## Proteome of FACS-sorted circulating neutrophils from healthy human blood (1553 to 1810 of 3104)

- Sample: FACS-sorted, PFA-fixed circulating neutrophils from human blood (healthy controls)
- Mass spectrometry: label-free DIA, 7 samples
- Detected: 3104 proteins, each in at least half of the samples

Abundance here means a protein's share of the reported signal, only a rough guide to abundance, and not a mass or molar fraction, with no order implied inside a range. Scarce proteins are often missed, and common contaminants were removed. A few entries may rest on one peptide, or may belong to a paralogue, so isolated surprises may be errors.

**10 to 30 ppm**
ABI1; ACAD9; ACADS; ACIN1; ACTR10; ACTR1A; ADGRE3; ADISSP; AFG3L2; AGPAT1; ALDH3A2; ALDH9A1; ALG2; ANTXR2; AP1S2; AP2A2; AP3B1; AP3M1; APAF1; ARL11; ATP13A2; ATP5F1E; ATP5PF; ATP6AP2; ATP6V1H; B4GALT1; BARGIN; BRD4; BROX; C11orf98.
C2; CCAR1; CCDC22; CCDC47; CCT2; CCT6A; CD302; CD48; CDC73; CDK5RAP3; CDS2; CEMIP2; CEPT1; CHCHD2; CHD4; CHMP4B; CHTOP; CIB1; CLEC5A; CNDP2; COL6A3; COMMD3; COMMD8; COPG2; COPZ1; CRKL; CXCL1; DARS2; DCTN1; DCXR.
DDB1; DDRGK1; DERPC; DGKA; DHX16; DIP2B; DNAJA2; DPYSL2; DRAP1; DYNC1I2; EDF1; EHHADH; EIF1AX; EIF2S1; EIF3F; EIF4G2; EIF5; ELMOD2; ELOVL5; EPS15L1; ERG28; FAM114A2; FARSB; FASN; FBLN1; FCGRT; FGD3; FKBP15; FNBP1; FUCA2.
GALNT1; GAR1; GGT3P; GIT2; GLO1; HGS; HLA-F; HMGCL; HOOK3; HTRA3; IDH3A; IER3IP1; IGHV4-39; IGLV1-51; IGSF6; IKZF1; IRAG2; ITIH1; JAK1; JUP; KBTBD11; KLC1; KPNA6; LACTB; LIG3; LIMA1; LSM6; LUC7L3; LYST; MAP2K1.
MAP4K4; MBNL1; MBOAT2; MCFD2; MCTP2; MGST2; MINDY1; MPG; MPST; MRE11; MT-ATP6; MT-ATP8; MTARC1; MYO9B; NAGK; NDUFB4; NDUFB6; NDUFB8; NDUFS3; NDUFS4; NDUFV2; NFKB1; NHP2; NLRX1; NSDHL; NT5C2; NUP133; NUP50; NUP98; OPA1.
OSBPL11; OXCT1; PAF1; PAFAH1B2; PAFAH1B3; PBXIP1; PDIA5; PDXP; PEAK3; PFKFB2; PGRMC1; PIGS; PIP4K2A; PMM2; POLR2A; POLR2C; PON1; POSTN; PPIF; PPIH; PPP1CB; PRDX1; PRDX4; PRKCB; PRKD3; PRPF4; PSMA1; PSMA7; PSMB3; PSMC3.
PSMC6; PSMD11; PUF60; PXN; RAB37; RAB4B; RAD50; RALGAPB; RANGAP1; RAP2C; RBM17; RBP4; RGS14; RHOT1; RNF213; RNF40; RPA3; RPIA; RPL21; RPL31; RPS12; RPS15A; RTRAF; SAMD9L; SAMM50; SASH3; SDF2L1; SEC23A; SEC31A; SEC61A1.
SEC61G; SELENBP1; SERPINA4; SF3A3; SIRPB1; SLC12A6; SLC27A3; SLC2A5; SLC30A7; SNAP29; SNRPC; SNX5; SOD1; SRP54; SRPRA; SRRM2; SRSF4; ST13; STAM2; STIP1; SUMF2; SVIL; SYNE2; TAOK3; TBC1D5; TEX10; THEM6; THRAP3; THYN1; TLR8.
TNFAIP8L2; TRIQK; TUBG1; UBA1; UBE2V2; UBL5; UNC93B1; UQCRB; UQCRH; USP39; USP7; VAV1; VPS13C; VPS4B; VSTM1; WAPL; WDR82; YWHAG.